# Proteome of human Expi293F cells transfected with an empty expression vector [1-377 of 3398]

Expi293F cells are a HEK293-derived human line adapted to high-density suspension culture for recombinant protein production. Here they were transfected with the empty pcDNA3.4 vector as a control for overexpression of POLGARF, a small protein encoded by an alternative reading frame upstream of and partly overlapping the POLG gene. Cells were harvested 48 hours later, lysed by sonication in a mild detergent buffer and digested with trypsin.

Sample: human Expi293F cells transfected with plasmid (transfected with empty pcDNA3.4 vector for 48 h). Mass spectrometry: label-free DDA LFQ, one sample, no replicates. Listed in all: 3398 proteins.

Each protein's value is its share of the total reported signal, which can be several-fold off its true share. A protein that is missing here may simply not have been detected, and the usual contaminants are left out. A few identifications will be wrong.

HSPA1B/HSPA1A: 3%; ACTG1: 2.4%; HSP90AB1: 1.1%; HSPD1: 0.91%; EEF1A1/EEF1A1P5: 0.85%; VIM: 0.82%; ENO1: 0.8%; TUBA1B: 0.74%; TUBB4B: 0.66%; HNRNPA1/HNRNPA1L2: 0.59%; NPM1: 0.55%; MYH9: 0.54%; LDHB: 0.53%; HNRNPA2B1: 0.53%; HSP90AA1: 0.51%; H2BC14/H2BC15/H2BC9/…: 0.49%; NCL: 0.49%; EEF2: 0.47%; HSPA5: 0.46%; PRDX1: 0.46%; FASN: 0.45%; HNRNPM: 0.45%; SFPQ: 0.45%; H2AC14/H2AC12/H2AJ/…: 0.44%; PARP1: 0.44%.
HSP90B1: 0.42%; ATP5F1B: 0.42%; H3C15/H3-4/H3-3A/…: 0.4%; NME2: 0.4%; H1-2: 0.39%; H4C1: 0.38%; YWHAE: 0.37%; ATP5F1A: 0.37%; HNRNPK: 0.36%; HNRNPU: 0.36%; FLNA: 0.36%; CKB: 0.35%; ILF3: 0.35%; LDHA: 0.34%; HSPA9: 0.34%; PPIA: 0.34%; UBA1: 0.34%; EIF4A1: 0.34%; EEF1G: 0.34%; HNRNPC: 0.33%; CCT3: 0.32%; ACTN4: 0.32%; PKM: 0.32%; GAPDH: 0.32%; DYNC1H1: 0.32%.
XRCC6: 0.3%; PHB1: 0.3%; HNRNPA3: 0.3%; HSPA8: 0.29%; CALR: 0.29%; STIP1: 0.28%; SPTAN1: 0.28%; CCT2: 0.28%; HSPE1: 0.28%; TPI1: 0.27%; RPL4: 0.27%; MDH2: 0.27%; NONO: 0.26%; TUBB2B: 0.26%; CCT8: 0.26%; P4HB: 0.25%; ALDOA: 0.25%; TUFM: 0.25%; RPS4X/RPS4Y2: 0.24%; DDX5: 0.23%; CLTC: 0.23%; SLC25A6: 0.23%; HNRNPD: 0.23%; PRDX6: 0.23%; TPM3: 0.22%.
RPLP2: 0.22%; PDIA4: 0.22%; NASP: 0.21%; ACLY: 0.21%; DYNC1LI1: 0.21%; RPL6: 0.21%; CCT5: 0.21%; PHB2: 0.21%; TCP1: 0.2%; CCT6A: 0.2%; PRKDC: 0.2%; SPTBN1: 0.2%; EIF4G1: 0.2%; PLS3: 0.2%; UBA52/RPS27A/UBB/…: 0.2%; GANAB: 0.2%; PDIA3: 0.19%; EIF5A/EIF5AL1: 0.19%; CCT7: 0.19%; CCT4: 0.19%; DDX39B: 0.19%; UCHL1: 0.19%; PFN1: 0.18%; DHX9: 0.18%; HSPA6: 0.18%.
SERBP1: 0.18%; TRIM28: 0.18%; YWHAZ: 0.18%; VCP: 0.17%; PGK1: 0.17%; KPNB1: 0.17%; LRPPRC: 0.17%; EIF3A: 0.17%; PABPC1: 0.17%; CFL1: 0.16%; HNRNPH1: 0.16%; RPL18: 0.16%; MATR3: 0.16%; MYH10: 0.16%; LMNB1: 0.16%; CANX: 0.16%; RPS3A: 0.16%; RPLP0/RPLP0P6: 0.16%; RBBP7: 0.15%; TKT: 0.15%; RPL7A: 0.15%; C1QBP: 0.15%; KHSRP: 0.15%; MSN: 0.15%; FKBP4: 0.15%.
EPRS1: 0.15%; RAN: 0.15%; RPS3: 0.15%; TAGLN2: 0.15%; CSE1L: 0.15%; RPL8: 0.15%; AHCY: 0.15%; GSTP1: 0.14%; HSPA4: 0.14%; SNRNP200: 0.14%; RPS2: 0.14%; SYNCRIP: 0.14%; HNRNPR: 0.14%; RPS8: 0.14%; PAICS: 0.14%; KRT8: 0.14%; IMPDH2: 0.14%; MCM3: 0.14%; RPS19: 0.14%; RPL7: 0.14%; HNRNPL: 0.13%; FUS: 0.13%; CKAP4: 0.13%; MTHFD1: 0.13%; VCL: 0.13%.
PARK7: 0.13%; PDIA6: 0.13%; TXNDC5: 0.13%; IMMT: 0.13%; RPL5: 0.13%; SF3B2: 0.13%; ANXA2/ANXA2P2: 0.13%; ST13/ST13P4/ST13P5: 0.13%; SSB: 0.13%; FLNB: 0.13%; ANXA5: 0.13%; MCM7: 0.13%; RUVBL1: 0.13%; ALDH18A1: 0.12%; TXN: 0.12%; PTBP1: 0.12%; RPSA: 0.12%; MCM4: 0.12%; IGF2BP1: 0.12%; SF3B1: 0.12%; RPS13: 0.12%; PRPF8: 0.12%; PPA1: 0.12%; PGAM1: 0.12%; RPS9: 0.12%.
DDX3X/DDX3Y: 0.12%; NAP1L1: 0.12%; ATIC: 0.12%; ANXA6: 0.12%; SSBP1: 0.12%; RPL26: 0.11%; PPP2R1A: 0.11%; RPL15: 0.11%; TUBB: 0.11%; RPS18: 0.11%; PCNA: 0.11%; CS: 0.11%; TRAP1: 0.11%; RPL10A: 0.11%; PHGDH: 0.11%; EEF1D: 0.11%; RPN1: 0.11%; SRSF1: 0.11%; CALM3/CALM2/CALM1: 0.11%; EPPK1: 0.11%; RBMX: 0.11%; IQGAP1: 0.11%; ATP1A1: 0.11%; ILF2: 0.11%; DPYSL5: 0.11%.
G3BP1: 0.11%; KRT18: 0.1%; HNRNPAB: 0.1%; TPR: 0.1%; RPL3: 0.1%; RACK1: 0.1%; SF3A1: 0.1%; SHMT2: 0.1%; EIF3C/EIF3CL: 0.1%; EFTUD2: 0.1%; PSMD11: 0.1%; CAND1: 0.1%; PPIB: 0.1%; RPL17: 0.1%; DDX21: 0.1%; RPL13: 0.099%; XRCC5: 0.099%; RPL12: 0.099%; PSMD2: 0.098%; VDAC1: 0.096%; HMGB2: 0.096%; PEBP1: 0.096%; NPEPPS: 0.096%; GCN1: 0.095%; HNRNPF: 0.095%.
SUPT16H: 0.095%; GART: 0.095%; NUDC: 0.094%; DDX17: 0.094%; RPS11: 0.094%; PDCD6IP: 0.093%; HMGCS1: 0.092%; RPS14: 0.092%; IARS1: 0.092%; GDI2: 0.091%; MCM6: 0.09%; MCM2: 0.09%; RPL10: 0.089%; PGD: 0.088%; RPL19: 0.087%; CYCS: 0.087%; UQCRC1: 0.087%; PA2G4: 0.086%; GLO1: 0.086%; UBAP2L: 0.086%; CYB5R3: 0.086%; RPS5: 0.085%; IDH2: 0.085%; RPL23: 0.085%; HNRNPH3: 0.085%.
PCBP2: 0.084%; ATAD3A: 0.084%; EZR: 0.084%; MCM5: 0.084%; HMGB1/HMGB1P1: 0.084%; DLD: 0.084%; SRRM2: 0.083%; H2AZ2/H2AZ1: 0.083%; TOP2A: 0.082%; STRAP: 0.081%; XPO1: 0.081%; IPO5: 0.081%; AHSA1: 0.08%; KIF5B: 0.08%; PCMT1: 0.08%; YBX3: 0.08%; SOD1: 0.08%; GOT2: 0.08%; FKBP3: 0.08%; SND1: 0.079%; RPS6: 0.078%; SERPINH1: 0.078%; AK2: 0.078%; HPRT1: 0.078%; EIF3B: 0.077%.
MARS1: 0.077%; RUVBL2: 0.077%; HYOU1: 0.077%; CBX3: 0.076%; YARS1: 0.076%; LARS1: 0.074%; SRRM1: 0.074%; HNRNPA0: 0.074%; RANBP2: 0.074%; RPS21: 0.074%; RPL28: 0.074%; DARS1: 0.073%; LRRC59: 0.073%; RPS12: 0.073%; PSMD1: 0.073%; PLEC: 0.072%; PSMC4: 0.072%; ALYREF: 0.072%; PRDX4: 0.071%; GPI: 0.071%; SUB1: 0.071%; RPS20: 0.071%; LCP1: 0.071%; MRPL12: 0.07%; DBN1: 0.07%.
ARHGDIA: 0.07%; SRSF9: 0.07%; CHD4: 0.07%; EIF4A3: 0.07%; RAD50: 0.07%; RPL32: 0.069%; IRS4: 0.069%; BANF1: 0.069%; KHDRBS1: 0.069%; FUBP1: 0.069%; RAB7A: 0.068%; RAD23B: 0.068%; ERH: 0.068%; AMOT: 0.068%; MYBBP1A: 0.068%; BCAP31: 0.067%; RPS23: 0.067%; SRSF7: 0.067%; ANXA1: 0.067%; TLN1: 0.067%; TCOF1: 0.066%; ETFB: 0.066%; HDLBP: 0.066%; PRDX2: 0.066%; CALU: 0.066%.
PRKCSH: 0.066%; GMPS: 0.066%; LMNA: 0.066%; RCC1: 0.065%; MYL6: 0.065%; TMPO: 0.065%; KTN1: 0.065%; RPL21: 0.064%; NUMA1: 0.064%; MDH1: 0.064%; COPA: 0.064%; LETM1: 0.064%; RANGAP1: 0.064%; ETFA: 0.063%; PSMA5: 0.063%; SF3B3: 0.063%; SSRP1: 0.063%; ACAT1: 0.063%; RTCB: 0.063%; UQCRC2: 0.062%; YBX1: 0.062%; ELAVL1: 0.061%; COPB1: 0.061%; NUP93: 0.061%; RPL11: 0.061%.
AARS1: 0.061%; ABCF1: 0.06%; CTTN: 0.06%; ACAT2: 0.06%; RARS1: 0.06%; MT-CO2: 0.06%; RPL13A/RPL13AP3: 0.059%; EIF3L: 0.059%; PSMC6: 0.059%; PSMA1: 0.059%; ANP32A: 0.059%; SAFB: 0.059%; TPM4: 0.059%; ATP2A2: 0.058%; TOMM70: 0.058%; AHNAK: 0.058%; PYGL: 0.058%; RPS28: 0.058%; RPL23A: 0.058%; CAD: 0.058%; CKAP5: 0.058%; FBL: 0.058%; NAA15: 0.057%; PCBP1: 0.057%; CTPS1: 0.057%.
RPS25: 0.057%; ARCN1: 0.057%.

Inducible HSP70 (HSPA1A/B) ranks above cytoplasmic actin, and HSP90, HSP60 and BiP also rank high, giving a chaperone-rich profile. Core histones, nucleolin, nucleophosmin, PARP1 and several hnRNPs are also prominent, so nuclear proteins were well extracted alongside cytoskeletal, glycolytic and translation proteins.